# Drosophila melanogaster Dmel\CG17109 N-acyl-aliphatic-L-amino acid amidohydrolase

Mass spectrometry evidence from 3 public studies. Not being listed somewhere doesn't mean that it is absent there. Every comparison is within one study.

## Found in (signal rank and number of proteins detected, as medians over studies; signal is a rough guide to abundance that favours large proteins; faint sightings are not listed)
- prepupa — #1500 of 6900 (1 study)
- larva — #1700 of 5100 (2 studies, 400 to 3100)

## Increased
- dissected guts of adult male Drosophila melanogaster | P. entomophila infection (6 h) vs uninfected | 2× (n=5)
- dissected guts of adult male Drosophila melanogaster | P. entomophila infection (16 h) vs uninfected | 2.1× (n=5)
- dissected guts of adult female Drosophila melanogaster | P. entomophila infection (16 h) vs uninfected | 2.8× (n=5)
- whole third instar Drosophila melanogaster larvae | heterozygous dilp1 mutation vs mtDNA mutator alone | 1.6× (n=4)

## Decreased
- adult female Drosophila melanogaster at day 4 | Lsp2 RNAi vs lacZ RNAi control | 1.8× (n=6)